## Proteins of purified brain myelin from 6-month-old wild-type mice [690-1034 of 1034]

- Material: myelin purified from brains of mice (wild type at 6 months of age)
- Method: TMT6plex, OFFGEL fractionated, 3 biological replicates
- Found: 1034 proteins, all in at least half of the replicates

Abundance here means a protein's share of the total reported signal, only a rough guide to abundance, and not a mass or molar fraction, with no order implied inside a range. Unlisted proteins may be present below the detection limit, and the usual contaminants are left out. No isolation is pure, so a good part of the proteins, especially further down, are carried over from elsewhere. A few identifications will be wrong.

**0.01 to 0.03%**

| gene name | accession | description |
| --- | --- | --- |
| Aak1 | Q3UHJ0 | AP2-associated protein kinase 1 |
| Acly | Q91V92 | ATP-citrate synthase |
| Actn4/Actn1 | P57780 | Alpha-actinin-4 |
| Adam11 | Q9R1V4 | Disintegrin and metalloproteinase domain-containing protein 11 |
| Adcy5/Adcy6 | P84309 | Adenylate cyclase type 5 |
| Adcy9 | P51830 | Adenylate cyclase type 9 |
| Ahnak2 | E9PYB0 |  |
| Aifm1 | Q9Z0X1 | Apoptosis-inducing factor 1, mitochondrial |
| Aifm3 | Q3TY86 | Apoptosis-inducing factor 3 |
| Akr1b1 | P45376 | Aldo-keto reductase family 1 member B1 |
| Aldh3a2 | P47740 | Aldehyde dehydrogenase family 3 member A2 |
| Aldh5a1 | Q8BWF0 | Succinate-semialdehyde dehydrogenase, mitochondrial |
| Amer2 | Q8CCJ4 | APC membrane recruitment protein 2 |
| Anxa2 | P07356 | Annexin A2 |
| Ap1b1 | O35643 | AP-1 complex subunit beta-1 |
| Aplp1 | Q03157 | Amyloid beta precursor like protein 1 |
| Arhgap23 | Q69ZH9 | Rho GTPase-activating protein 23 |
| Arl6ip1 | Q9JKW0 | ADP-ribosylation factor-like protein 6-interacting protein 1 |
| Arpp19 | P56212 | cAMP-regulated phosphoprotein 19 |
| Arrdc1 | Q99KN1 | Arrestin domain-containing protein 1 |
| Atp2b4 | Q6Q477 | Plasma membrane calcium-transporting ATPase 4 |
| Atp5f1e | P56382 | ATP synthase F(1) complex subunit epsilon, mitochondrial |
| Atp5me | Q06185 | ATP synthase F(0) complex subunit e, mitochondrial |
| Atp9a | O70228 | Probable phospholipid-transporting ATPase IIA |
| Bdh1 | Q80XN0 | D-beta-hydroxybutyrate dehydrogenase, mitochondrial |
| Bud31 | Q6PGH1 | Protein BUD31 homolog |
| C2cd2l | Q80X80 | Phospholipid transfer protein C2CD2L |
| Cadm2 | Q8BLQ9 | Cell adhesion molecule 2 |
| Capzb | P47757 | F-actin-capping protein subunit beta |
| Ccny | Q8BGU5 | Cyclin-Y |
| Cct3 | P80318 | T-complex protein 1 subunit gamma |
| Cct8 | P42932 | T-complex protein 1 subunit theta |
| Ccz1 | Q8C1Y8 | Vacuolar fusion protein CCZ1 homolog |
| Chp1 | P61022 | Calcineurin B homologous protein 1 |
| Clasp1 | Q80TV8 | CLIP-associating protein 1 |
| Cldnd1 | Q9CQX5 | Claudin domain-containing protein 1 |
| Cnnm2 | Q3TWN3 | Metal transporter CNNM2 |
| Coro2b | Q8BH44 | Coronin-2B |
| Crmp1 | P97427 | Dihydropyrimidinase-related protein 1 |
| Csnk1g3/Csnk1g2 | Q8C4X2 | Casein kinase I isoform gamma-3 |
| Ctnnd1 | P30999 | Catenin delta-1 |
| Ctsd | P18242 | Cathepsin D |
| Ddx6 | P54823 | Probable ATP-dependent RNA helicase DDX6 |
| Dgke | Q9R1C6 | Diacylglycerol kinase epsilon |
| Dhrs1 | Q99L04 | Dehydrogenase/reductase SDR family member 1 |
| Dip2a | Q8BWT5 | Disco-interacting protein 2 homolog A |
| Diras1 | Q91Z61 | GTP-binding protein Di-Ras1 |
| Dlg4 | Q62108 | Disks large homolog 4 |
| Dnajc5 | P60904 | DnaJ homolog subfamily C member 5 |
| Dock4 | P59764 | Dedicator of cytokinesis protein 4 |
| Dst | Q91ZU6 | Dystonin |
| Dstn | Q9R0P5 | Destrin |
| Dync1li2 | Q6PDL0 | Cytoplasmic dynein 1 light intermediate chain 2 |
| Ehd3 | Q9QXY6 | EH domain-containing protein 3 |
| Eif5a2/Eif5a | Q8BGY2 | Eukaryotic translation initiation factor 5A-2 |
| Enpp1 | P06802 | Ectonucleotide pyrophosphatase/phosphodiesterase family member 1 |
| Ephx1 | Q9D379 | Epoxide hydrolase 1 |
| Ermp1 | Q3UVK0 | Endoplasmic reticulum metallopeptidase 1 |
| Esyt2 | Q3TZZ7 | Extended synaptotagmin-2 |
| Etfa | Q99LC5 | Electron transfer flavoprotein subunit alpha, mitochondrial |
| Exoc1 | Q8R3S6 | Exocyst complex component 1 |
| Exoc4 | O35382 | Exocyst complex component 4 |
| Exoc7 | O35250 | Exocyst complex component 7 |
| Fabp5 | Q05816 | Fatty acid-binding protein 5 |
| Fam162a | Q9D6U8 | Protein FAM162A |
| Fech | P22315 | Ferrochelatase, mitochondrial |
| Fh | P97807 | Fumarate hydratase, mitochondrial |
| Fis1 | Q9CQ92 | Mitochondrial fission 1 protein |
| Fmn2 | Q9JL04 | Formin-2 |
| Fyn | P39688 | Tyrosine-protein kinase Fyn |
| Gabarapl2 | P60521 | Gamma-aminobutyric acid receptor-associated protein-like 2 |
| Gatd3 | Q9D172 | Glutamine amidotransferase-like class 1 domain-containing protein 3, mitochondrial |
| Gnai3 | Q9DC51 | Guanine nucleotide-binding protein G(i) subunit alpha-3 |
| Gpr37 | Q9QY42 | Prosaposin receptor GPR37 |
| Gstm5 | P48774 | Glutathione S-transferase Mu 5 |
| H1-0 | P10922 | Histone H1.0 |
| Hadhb | Q99JY0 | Trifunctional enzyme subunit beta, mitochondrial |
| Hapln1 | Q9QUP5 | Hyaluronan and proteoglycan link protein 1 |
| Hexb | P20060 | Beta-hexosaminidase subunit beta |
| Hint3 | Q9CPS6 | Adenosine 5'-monophosphoramidase HINT3 |
| Hsd17b4 | P51660 | Peroxisomal multifunctional enzyme type 2 |
| Hspa2 | P17156 | Heat shock-related 70 kDa protein 2 |
| Hspa9 | P38647 | Stress-70 protein, mitochondrial |
| Igkc | P01837 | Immunoglobulin kappa constant |
| Kcna2 | P63141 | Potassium voltage-gated channel subfamily A member 2 |
| Kcna6 | Q61923 | Potassium voltage-gated channel subfamily A member 6 |
| Kcnc1 | P15388 | Voltage-gated potassium channel KCNC1 |
| Kif2a | P28740 | Kinesin-like protein KIF2A |
| Lasp1 | Q61792 | LIM and SH3 domain protein 1 |
| Lnpk | Q7TQ95 | Endoplasmic reticulum junction formation protein lunapark |
| Luzp1 | Q8R4U7 | Leucine zipper protein 1 |
| Maoa | Q64133 | Amine oxidase [flavin-containing] A |
| Map7d1 | A2AJI0 | MAP7 domain-containing protein 1 |
| Marcksl1 | P28667 | MARCKS-related protein |
| Mark1 | Q8VHJ5 | Serine/threonine-protein kinase MARK1 |
| Matk | P41242 | Megakaryocyte-associated tyrosine-protein kinase |
| Mink1 | Q9JM52 | Misshapen-like kinase 1 |
| Mtatp8 | P03930 | ATP synthase F(0) complex subunit 8 |
| Mtch1 | Q791T5 | Mitochondrial carrier homolog 1 |
| Mtcl3 | Q6NZL0 | Microtubule cross-linking factor 3 |
| Mtmr2 | Q9Z2D1 | Phosphatidylinositol-3,5-bisphosphate 3-phosphatase MTMR2 |
| Ncdn | Q9Z0E0 | Neurochondrin |
| Ndufaf4 | Q9D1H6 | NADH dehydrogenase [ubiquinone] 1 alpha subcomplex assembly factor 4 |
| Ndufb3 | Q9CQZ6 | NADH dehydrogenase [ubiquinone] 1 beta subcomplex subunit 3 |
| Ndufb5 | Q9CQH3 | NADH dehydrogenase [ubiquinone] 1 beta subcomplex subunit 5, mitochondrial |
| Ndufb8 | Q9D6J5 | NADH dehydrogenase [ubiquinone] 1 beta subcomplex subunit 8, mitochondrial |
| Ndufs4 | Q9CXZ1 | NADH dehydrogenase [ubiquinone] iron-sulfur protein 4, mitochondrial |
| Ndufs5 | Q99LY9 | NADH dehydrogenase [ubiquinone] iron-sulfur protein 5 |
| Ndufs6 | P52503 | NADH dehydrogenase [ubiquinone] iron-sulfur protein 6, mitochondrial |
| Ndufv2 | Q9D6J6 | NADH dehydrogenase [ubiquinone] flavoprotein 2, mitochondrial |
| Nebl | Q9DC07 | LIM zinc-binding domain-containing Nebulette |
| Nectin1 | Q9JKF6 | Nectin-1 |
| Nf1 | Q04690 | Neurofibromin |
| Nipa1 | Q8BHK1 | Magnesium transporter NIPA1 |
| Nmral1 | Q8K2T1 | NmrA-like family domain-containing protein 1 |
| Opa1 | P58281 | Dynamin-like GTPase OPA1, mitochondrial |
| Pcyox1 | Q9CQF9 | Prenylcysteine oxidase 1 |
| Pcyox1l | Q8C7K6 | Prenylcysteine oxidase 1-like |
| Pea15 | Q62048 | Astrocytic phosphoprotein PEA-15 |
| Pex5l | Q8C437 | PEX5-related protein |
| Pfkl | P12382 | ATP-dependent 6-phosphofructokinase, liver type |
| Pfkp | Q9WUA3 | ATP-dependent 6-phosphofructokinase, platelet type |
| Pgam1 | Q9DBJ1 | Phosphoglycerate mutase 1 |
| Pgrmc1 | O55022 | Membrane-associated progesterone receptor component 1 |
| Pgrmc2 | Q80UU9 | Membrane-associated progesterone receptor component 2 |
| Phgdh | Q61753 | D-3-phosphoglycerate dehydrogenase |
| Pip4k2b | Q80XI4 | Phosphatidylinositol 5-phosphate 4-kinase type-2 beta |
| Plcb3 | P51432 | 1-phosphatidylinositol 4,5-bisphosphate phosphodiesterase beta-3 |
| Plekhd1 | B2RPU2 | Pleckstrin homology domain-containing family D member 1 |
| Plxna4 | Q80UG2 | Plexin-A4 |
| Ppp2r1a | Q76MZ3 | Serine/threonine-protein phosphatase 2A 65 kDa regulatory subunit A alpha isoform |
| Ppt1 | O88531 | Palmitoyl-protein thioesterase 1 |
| Prkar2a | P12367 | cAMP-dependent protein kinase type II-alpha regulatory subunit |
| Ptn | P63089 | Pleiotrophin |
| Pttg1ip | Q8R143 | Pituitary tumor-transforming gene 1 protein-interacting protein |
| Ralb | Q9JIW9 | Ras-related protein Ral-B |
| Rasgrf2 | P70392 | Ras-specific guanine nucleotide-releasing factor 2 |
| Rdh11 | Q9QYF1 | Retinol dehydrogenase 11 |
| Retreg3 | Q9CQV4 | Reticulophagy regulator 3 |
| Rhot1 | Q8BG51 | Mitochondrial Rho GTPase 1 |
| Rpl24 | Q8BP67 | Large ribosomal subunit protein eL24 |
| Rpl3 | P27659 | Large ribosomal subunit protein uL3 |
| Rpl31 | P62900 | Large ribosomal subunit protein eL31 |
| Rpl8 | P62918 | Large ribosomal subunit protein uL2 |
| Rps3 | P62908 | Small ribosomal subunit protein uS3 |
| Rtcb | Q99LF4 | RNA-splicing ligase RtcB homolog |
| Rufy3 | Q9D394 | Protein RUFY3 |
| Sacs | Q9JLC8 | Sacsin |
| Scamp5 | Q9JKD3 | Secretory carrier-associated membrane protein 5 |
| Scn2b | Q56A07 | Sodium channel regulatory subunit beta-2 |
| Slc12a9 | Q99MR3 | Solute carrier family 12 member 9 |
| Slc25a11 | Q9CR62 | Mitochondrial 2-oxoglutarate/malate carrier protein |
| Slc27a4 | Q91VE0 | Long-chain fatty acid transport protein 4 |
| Slc43a2 | Q8CGA3 | Large neutral amino acids transporter small subunit 4 |
| Slc4a2 | P13808 | Anion exchange protein 2 |
| Snph | Q80U23 | Syntaphilin |
| Snx3 | O70492 | Sorting nexin-3 |
| Sort1 | Q6PHU5 | Sortilin |
| Spart | Q8R1X6 | Spartin |
| Sptb | P15508 | Spectrin beta chain, erythrocytic |
| Stub1 | Q9WUD1 | E3 ubiquitin-protein ligase CHIP |
| Stx7 | O70439 | Syntaxin-7 |
| Stxbp5l | Q5DQR4 | Syntaxin-binding protein 5-like |
| Syt2 | P46097 | Synaptotagmin-2 |
| Tecr | Q9CY27 | Very-long-chain enoyl-CoA reductase |
| Tex2 | Q6ZPJ0 | Testis-expressed protein 2 |
| Them6 | Q80ZW2 | Protein THEM6 |
| Tln1 | P26039 | Talin-1 |
| Tma7 | Q8K003 | Translation machinery-associated protein 7 |
| Tmx2 | Q9D710 | Thioredoxin-related transmembrane protein 2 |
| Tomm20 | Q9DCC8 | Mitochondrial import receptor subunit TOM20 homolog |
| Tpt1 | P63028 | Translationally-controlled tumor protein |
| Ttyh1 | Q9D3A9 | Protein tweety homolog 1 |
| Txndc12 | Q9CQU0 | Thioredoxin domain-containing protein 12 |
| Tyro3 | P55144 | Tyrosine-protein kinase receptor TYRO3 |
| Ube2l3 | P68037 | Ubiquitin-conjugating enzyme E2 L3 |
| Ube2v2 | Q9D2M8 | Ubiquitin-conjugating enzyme E2 variant 2 |
| Ubl3 | Q9Z2M6 | Ubiquitin-like protein 3 |
| Unc5b/Unc5c | Q8K1S3 | Netrin receptor UNC5B |
| Usp5 | P56399 | Ubiquitin carboxyl-terminal hydrolase 5 |
| Vapa | Q9WV55 | Vesicle-associated membrane protein-associated protein A |
| Vcan | Q62059 | Versican core protein |
| Vps4a | Q8VEJ9 | Vacuolar protein sorting-associated protein 4A |
| Wdr37 | Q8CBE3 | WD repeat-containing protein 37 |

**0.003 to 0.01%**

| gene name | accession | protein name |
| --- | --- | --- |
| Abat | P61922 | 4-aminobutyrate aminotransferase, mitochondrial |
| Ablim1 | Q8K4G5 | Actin-binding LIM protein 1 |
| Aldh2 | P47738 | Aldehyde dehydrogenase, mitochondrial |
| Ap2s1 | P62743 | AP-2 complex subunit sigma |
| Apod | P51910 | Apolipoprotein D |
| App | P12023 | Amyloid-beta precursor protein |
| Arhgef11 | Q68FM7 | Rho guanine nucleotide exchange factor 11 |
| Asap1 | Q9QWY8 | Arf-GAP with SH3 domain, ANK repeat and PH domain-containing protein 1 |
| Aspa | Q8R3P0 | Aspartoacylase |
| Atg9a | Q68FE2 | Autophagy-related protein 9A |
| Bcr/Abr | Q6PAJ1 | Breakpoint cluster region protein |
| Bphl | Q8R164 | Serine hydrolase BPHL |
| C2cd4c | Q5HZI2 | C2 calcium-dependent domain-containing protein 4C |
| C4b | P01029 | Complement C4-B |
| Cacnb4 | Q8R0S4 | Voltage-dependent L-type calcium channel subunit beta-4 |
| Camkv | Q3UHL1 | CaM kinase-like vesicle-associated protein |
| Ccdc124 | Q9D8X2 | Coiled-coil domain-containing protein 124 |
| Cct4 | P80315 | T-complex protein 1 subunit delta |
| Cdipt | Q8VDP6 | CDP-diacylglycerol--inositol 3-phosphatidyltransferase |
| Cerk | Q8K4Q7 | Ceramide kinase |
| Cisd1 | Q91WS0 | CDGSH iron-sulfur domain-containing protein 1 |
| Clcn3/Clcn5/Clcn4 | P51791 | H(+)/Cl(-) exchange transporter 3 |
| Clip3 | B9EHT4 | CAP-Gly domain-containing linker protein 3 |
| Coro2a | Q8C0P5 | Coronin-2A |
| Cyb5r1 | Q9DB73 | NADH-cytochrome b5 reductase 1 |
| Cyfip1 | Q7TMB8 | Cytoplasmic FMR1-interacting protein 1 |
| Cystm1 | Q8K353 | Cysteine-rich and transmembrane domain-containing protein 1 |
| Dab2 | P98078 | Disabled homolog 2 |
| Ddrgk1 | Q80WW9 | DDRGK domain-containing protein 1 |
| Ddx1 | Q91VR5 | ATP-dependent RNA helicase DDX1 |
| Ddx3y/D1Pas1/Ddx3x | Q62095 | ATP-dependent RNA helicase DDX3Y |
| Dgkb | Q6NS52 | Diacylglycerol kinase beta |
| Dlg2 | Q91XM9 | Disks large homolog 2 |
| Dtx3 | Q80V91 | Probable E3 ubiquitin-protein ligase DTX3 |
| Ehd4 | Q9EQP2 | EH domain-containing protein 4 |
| Eloc | P83940 | Elongin-C |
| Enpp4/Enpp7 | Q8BTJ4 | Bis(5'-adenosyl)-triphosphatase enpp4 |
| Evi2a | P20934 | Protein EVI2A |
| Exoc2 | Q9D4H1 | Exocyst complex component 2 |
| Exoc6b | A6H5Z3 | Exocyst complex component 6B |
| Fkbp8 | O35465 | Peptidyl-prolyl cis-trans isomerase FKBP8 |
| Fn3k | Q9ER35 | Fructosamine-3-kinase |
| Gdpd1 | Q9CRY7 | Lysophospholipase D GDPD1 |
| Gja1 | P23242 | Gap junction alpha-1 protein |
| Gjc2 | Q8BQU6 | Gap junction gamma-2 protein |
| Glod4 | Q9CPV4 | Glyoxalase domain-containing protein 4 |
| Gnal | Q8CGK7 | Guanine nucleotide-binding protein G(olf) subunit alpha |
| Gria2/Gria3 | P23819 | Glutamate receptor 2 |
| Grm2 | Q14BI2 | Metabotropic glutamate receptor 2 |
| Gstk1 | Q9DCM2 | Glutathione S-transferase kappa 1 |
| Ighg/Ighg2a | P01863 | Ig gamma-2A chain C region, A allele |
| Ilk | O55222 | Scaffold protein ILK |
| Ilvbl | Q8BU33 | 2-hydroxyacyl-CoA lyase 2 |
| Inf2 | Q0GNC1 | Inverted formin-2 |
| Itgb8 | Q0VBD0 | Integrin beta-8 |
| Itsn1 | Q9Z0R4 | Intersectin-1 |
| Kcnab1 | P63143 | Voltage-gated potassium channel subunit beta-1 |
| Kdsr | Q6GV12 | 3-ketodihydrosphingosine reductase |
| Manf | Q9CXI5 | Mesencephalic astrocyte-derived neurotrophic factor |
| Maob | Q8BW75 | Amine oxidase [flavin-containing] B |
| Mapk1 | P63085 | Mitogen-activated protein kinase 1 |
| Mark3 | Q03141 | MAP/microtubule affinity-regulating kinase 3 |
| Mgll | O35678 | Monoglyceride lipase |
| Mrrf | Q9D6S7 | Ribosome-recycling factor, mitochondrial |
| Mtch2 | Q791V5 | Mitochondrial carrier homolog 2 |
| Mtm1 | Q9Z2C5 | Myotubularin |
| Myo18a | Q9JMH9 | Unconventional myosin-XVIIIa |
| Napa | Q9DB05 | Alpha-soluble NSF attachment protein |
| Napepld | Q8BH82 | N-acyl-phosphatidylethanolamine-hydrolyzing phospholipase D |
| Napg | Q9CWZ7 | Gamma-soluble NSF attachment protein |
| Nat8l | Q3UGX3 | N-acetylaspartate synthetase |
| Ndufab1 | Q9CR21 | Acyl carrier protein, mitochondrial |
| Ndufb2 | Q9CPU2 | NADH dehydrogenase [ubiquinone] 1 beta subcomplex subunit 2, mitochondrial |
| Ndufb4 | Q9CQC7 | NADH dehydrogenase [ubiquinone] 1 beta subcomplex subunit 4 |
| Ndufb6 | Q3UIU2 | NADH dehydrogenase [ubiquinone] 1 beta subcomplex subunit 6 |
| Ndufc2 | Q9CQ54 | NADH dehydrogenase [ubiquinone] 1 subunit C2 |
| Ndufs7 | Q9DC70 | NADH dehydrogenase [ubiquinone] iron-sulfur protein 7, mitochondrial |
| Npc1 | O35604 | NPC intracellular cholesterol transporter 1 |
| Nsmf | Q99NF2 | NMDA receptor synaptonuclear signaling and neuronal migration factor |
| Ociad1 | Q9CRD0 | OCIA domain-containing protein 1 |
| Opalin | Q7M750 | Opalin |
| Otub1 | Q7TQI3 | Ubiquitin thioesterase OTUB1 |
| P03987 | P03987 | Ig gamma-3 chain C region |
| Pcbp1/Pcbp2/Pcbp3 | P60335 | Poly(rC)-binding protein 1 |
| Pclo | Q9QYX7 | Protein piccolo |
| Pde10a | Q8CA95 | cAMP and cAMP-inhibited cGMP 3',5'-cyclic phosphodiesterase 10A |
| Pde2a | Q922S4 | cGMP-dependent 3',5'-cyclic phosphodiesterase |
| Pip5k1a | P70182 | Phosphatidylinositol 4-phosphate 5-kinase type-1 alpha |
| Plekha1 | Q8BUL6 | Pleckstrin homology domain-containing family A member 1 |
| Plscr3 | Q9JIZ9 | Phospholipid scramblase 3 |
| Ppp1r12a | Q9DBR7 | Protein phosphatase 1 regulatory subunit 12A |
| Psd | Q5DTT2 | PH and SEC7 domain-containing protein 1 |
| Psd2 | Q6P1I6 | PH and SEC7 domain-containing protein 2 |
| Ptpmt1 | Q66GT5 | Phosphatidylglycerophosphatase and protein-tyrosine phosphatase 1 |
| Rab12 | P35283 | Ras-related protein Rab-12 |
| Rab23 | P35288 | Ras-related protein Rab-23 |
| Rap2c | Q8BU31 | Ras-related protein Rap-2c |
| Rmc1 | Q8VC42 | Regulator of MON1-CCZ1 complex |
| Rmdn3 | Q3UJU9 | Regulator of microtubule dynamics protein 3 |
| Rnd2 | Q9QYM5 | Rho-related GTP-binding protein RhoN |
| Rpl13a | P19253 | Large ribosomal subunit protein uL13 |
| Rpl6 | P47911 | Large ribosomal subunit protein eL6 |
| Rpl7 | P14148 | Large ribosomal subunit protein uL30 |
| Rpn1 | Q91YQ5 | Dolichyl-diphosphooligosaccharide--protein glycosyltransferase subunit 1 |
| Rps9 | Q6ZWN5 | Small ribosomal subunit protein uS4 |
| Ryr2 | E9Q401 | Ryanodine receptor 2 |
| S100a9 | P31725 | Protein S100-A9 |
| Scrn1 | Q9CZC8 | Secernin-1 |
| Sema7a | Q9QUR8 | Semaphorin-7A |
| Serpine2 | Q07235 | Glia-derived nexin |
| Sfxn5 | Q925N0 | Sideroflexin-5 |
| Slc4a10 | Q5DTL9 | Sodium-driven chloride bicarbonate exchanger |
| Slc8a2 | Q8K596 | Sodium/calcium exchanger 2 |
| Snap23 | O09044 | Synaptosomal-associated protein 23 |
| Snap47 | Q8R570 | Synaptosomal-associated protein 47 |
| Stmn2 | P55821 | Stathmin-2 |
| Stxbp5 | Q8K400 | Syntaxin-binding protein 5 |
| Sv2a | Q9JIS5 | Synaptic vesicle glycoprotein 2A |
| Sv2b | Q8BG39 | Synaptic vesicle glycoprotein 2B |
| Syt7 | Q9R0N7 | Synaptotagmin-7 |
| Tbc1d10a | P58802 | TBC1 domain family member 10A |
| Tceal3/Tceal5 | Q8R0A5 | Transcription elongation factor A protein-like 3 |
| Timm13 | P62075 | Mitochondrial import inner membrane translocase subunit Tim13 |
| Tmprss5 | Q9ER04 | Transmembrane protease serine 5 |
| Tnik | P83510 | Traf2 and NCK-interacting protein kinase |
| Tspan14 | Q8QZY6 | Tetraspanin-14 |
| Ttyh2 | Q3TH73 | Protein tweety homolog 2 |
| Ube2i | P63280 | SUMO-conjugating enzyme UBC9 |
| Uqcr10 | Q8R1I1 | Cytochrome b-c1 complex subunit 9 |
| Usp31 | E9Q6Y8 | Ubiquitin carboxyl-terminal hydrolase |
| Vamp2 | P63044 | Vesicle-associated membrane protein 2 |
| Vamp5 | Q9Z2P8 | Vesicle-associated membrane protein 5 |
| Vps37b | Q8R0J7 | Vacuolar protein sorting-associated protein 37B |

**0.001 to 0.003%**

| gene | protein id | protein |
| --- | --- | --- |
| Abce1 | P61222 | ATP-binding cassette sub-family E member 1 |
| Alg2 | Q9DBE8 | Alpha-1,3/1,6-mannosyltransferase ALG2 |
| Atp5mg | Q9CPQ8 | ATP synthase F(0) complex subunit g, mitochondrial |
| Chchd6 | Q91VN4 | MICOS complex subunit Mic25 |
| Cyb5a | P56395 | Cytochrome b5 |
| Glo1 | Q9CPU0 | Lactoylglutathione lyase |
| Gpc1 | Q9QZF2 | Glypican-1 |
| Gprc5b | Q923Z0 | G-protein coupled receptor family C group 5 member B |
| Hagh | Q99KB8 | Hydroxyacylglutathione hydrolase, mitochondrial |
| Hspa1l | P16627 | Heat shock 70 kDa protein 1-like |
| Mapre2/Mapre3 | Q8R001 | Microtubule-associated protein RP/EB family member 2 |
| Myo1b | P46735 | Unconventional myosin-Ib |
| Nceh1 | Q8BLF1 | Neutral cholesterol ester hydrolase 1 |
| Ociad2 | Q9D8W7 | OCIA domain-containing protein 2 |
| Prkcq | Q02111 | Protein kinase C theta type |
| Rps7 | P62082 | Small ribosomal subunit protein eS7 |
| Rps8 | P62242 | Small ribosomal subunit protein eS8 |
| Rtn3 | Q9ES97 | Reticulon-3 |
| Scrg1 | O88745 | Scrapie-responsive protein 1 |
| Ugt8 | Q64676 | 2-hydroxyacylsphingosine 1-beta-galactosyltransferase |

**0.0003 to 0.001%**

| gene | protein id | name |
| --- | --- | --- |
| Ahsa1 | Q8BK64 | Activator of 90 kDa heat shock protein ATPase homolog 1 |
| Ehd1 | Q9WVK4 | EH domain-containing protein 1 |
| Ngef | Q8CHT1 | Ephexin-1 |
| Pld2 | P97813 | Phospholipase D2 |
| Rhof | Q8BYP3 | Rho-related GTP-binding protein RhoF |
| Scfd1 | Q8BRF7 | Sec1 family domain-containing protein 1 |
| Slc25a46 | Q9CQS4 | Mitochondrial outer membrane protein SLC25A46 |
| Stx12 | Q9ER00 | Syntaxin-12 |